== SQSTM1/p62 co-immunoprecipitation versus control IgG in bafilomycin A1-treated parental human HCT116 cells ==

Parental diploid HCT116 colon carcinoma cells were treated with bafilomycin A1. This V-ATPase inhibitor blocks lysosomal acidification and so stalls autophagic degradation, letting p62 and its cargo build up. p62 was then immunoprecipitated and compared with a pull-down using non-specific mouse IgG.

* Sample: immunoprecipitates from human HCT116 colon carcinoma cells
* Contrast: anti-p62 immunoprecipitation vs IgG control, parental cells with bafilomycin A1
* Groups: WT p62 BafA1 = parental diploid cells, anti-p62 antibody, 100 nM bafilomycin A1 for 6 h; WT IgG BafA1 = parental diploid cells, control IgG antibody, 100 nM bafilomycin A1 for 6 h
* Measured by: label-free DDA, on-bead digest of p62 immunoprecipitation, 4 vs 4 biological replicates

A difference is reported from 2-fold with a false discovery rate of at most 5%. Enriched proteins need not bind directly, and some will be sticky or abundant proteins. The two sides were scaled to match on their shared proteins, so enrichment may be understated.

Of 844 proteins tested, 24 were enriched.

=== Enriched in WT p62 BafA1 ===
SQSTM1 (Sequestosome-1): 300x; MVP (Major vault protein): 65x; NIPSNAP2 (Protein NipSnap homolog 2): 38x; SLC25A10 (Mitochondrial dicarboxylate carrier): 11x; RPS27A (Ubiquitin-ribosomal protein eS31 fusion protein): 4.5x; GAPDH (Glyceraldehyde-3-phosphate dehydrogenase): 4.1x; GPC1 (Glypican-1): 3.5x; IMMT (MICOS complex subunit MIC60): 2.6x; HNRNPD (Heterogeneous nuclear ribonucleoprotein D0): 2.3x.

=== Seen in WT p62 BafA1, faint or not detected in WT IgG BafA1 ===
TMEM160 (Transmembrane protein 160): 4/4 replicates; NBR1 (Next to BRCA1 gene 1 protein): 4/4 replicates; KEAP1 (Kelch-like ECH-associated protein 1): 4/4 replicates; TRIM21 (E3 ubiquitin-protein ligase TRIM21): 4/4 replicates; NCOA4 (Nuclear receptor coactivator 4): 4/4 replicates; CD44 (CD44 antigen): 4/4 replicates; MRPL10 (Large ribosomal subunit protein uL10m): 4/4 replicates; TAX1BP1 (Tax1-binding protein 1): 4/4 replicates; MRPL53 (Large ribosomal subunit protein mL53): 4/4 replicates; PRKAR1A (cAMP-dependent protein kinase type I-alpha regulatory subunit): 4/4 replicates; OAT (Ornithine aminotransferase, mitochondrial): 4/4 replicates; OCIAD2 (OCIA domain-containing protein 2): 4/4 replicates; EIF3B (Eukaryotic translation initiation factor 3 subunit B): 4/4 replicates; CLIC1 (Chloride intracellular channel protein 1): 4/4 replicates; PARP4 (Protein mono-ADP-ribosyltransferase PARP4): 4/4 replicates.

Besides p62 itself, the list holds well-known partners: the autophagy receptors NBR1, TAX1BP1 and NCOA4, and KEAP1, which p62 binds to activate NRF2 signalling. All were detected only with the p62 antibody. NIPSNAP2 and the mitochondrial dicarboxylate carrier SLC25A10 are also strongly enriched.